**CD3ζ interactome in mouse OT-I CD8+ T cells after 300 s of T4 altered-peptide ligand stimulation**

OT-I CD8+ T cells whose endogenous CD3ζ carries a One-Strep tag were briefly expanded in culture. They were then stimulated for 5 minutes with 50 nM tetramers of H-2Kb loaded with T4 (SIITFEKL), a weaker agonist than the cognate N4 peptide. CD3ζ-bound proteins were isolated on Strep-Tactin and compared with background binding in untagged OT-I cells under the same conditions.

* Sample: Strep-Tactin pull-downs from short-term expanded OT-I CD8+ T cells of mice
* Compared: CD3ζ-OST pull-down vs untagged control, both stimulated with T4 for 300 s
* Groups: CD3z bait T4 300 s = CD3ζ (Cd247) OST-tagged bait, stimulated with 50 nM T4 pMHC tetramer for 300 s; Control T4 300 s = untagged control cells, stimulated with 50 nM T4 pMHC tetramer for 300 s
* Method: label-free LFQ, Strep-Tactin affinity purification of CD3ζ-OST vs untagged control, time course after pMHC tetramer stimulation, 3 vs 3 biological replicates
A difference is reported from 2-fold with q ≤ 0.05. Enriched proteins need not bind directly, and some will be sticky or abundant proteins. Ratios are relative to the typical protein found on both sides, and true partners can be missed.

Of 1797 proteins compared, 11 were enriched.

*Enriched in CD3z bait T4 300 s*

| gene name | description | fold change | consistent replicates | q |
| --- | --- | --- | --- | --- |
| Trbv12-1 | T cell receptor beta, variable 12-1 | 2100-fold | 3/3 | 0.0001 |
| Cd3e | T-cell surface glycoprotein CD3 epsilon chain | 1500-fold | 3/3 | 0.0001 |
| Cd247 | T-cell surface glycoprotein CD3 zeta chain | 1500-fold | 3/3 | 0.0001 |
| Trac | T-cell receptor alpha chain constant | 370-fold | 3/3 | 0.001 |
| Cd3g | T-cell surface glycoprotein CD3 gamma chain | 330-fold | 3/3 | 0.0001 |
| Trbc2 | T-cell receptor beta-2 chain C region | 270-fold | 3/3 | 0.0001 |
| Trav14n-2 | T cell receptor alpha variable 14D-2 | 190-fold | 3/3 | 0.0004 |
| Cd3d | T-cell surface glycoprotein CD3 delta chain | 190-fold | 3/3 | 0.0005 |
| Zap70 | Tyrosine-protein kinase ZAP-70 | 140-fold | 3/3 | 0.01 |
| Ankrd13a | Ankyrin repeat domain-containing protein 13A | 16-fold | 3/3 | 0.003 |
| Copg2 | Coatomer subunit gamma-2 | 8.7-fold | 3/3 | 0.05 |

The OT-I receptor chains, including the Vβ5 segment Trbv12-1, dominate the list with all CD3 subunits and ZAP-70. Beyond the receptor complex, the ankyrin-repeat protein Ankrd13a, which has been linked to endocytosis of activated receptors, is enriched about 16-fold, and coatomer subunit Copg2 about 9-fold.